**Ptger3, Prostaglandin E2 receptor EP3 subtype in Mus musculus [P30557]**

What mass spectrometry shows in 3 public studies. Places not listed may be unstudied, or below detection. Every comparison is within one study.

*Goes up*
pancreas of mice | cerulein-induced acute pancreatitis vs sham | 1.9x (n=6)
subcutaneous white adipose tissue of male C57BL/6J mice | cold (5 °C) vs thermoneutral (30 °C), 3 weeks | 1.9x (n=5)

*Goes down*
Lin-negative leukemia stem cells sorted from spleens of leukemic mice | Slc6a6 (TauT) knockout vs wild type | 1.9x (n=5)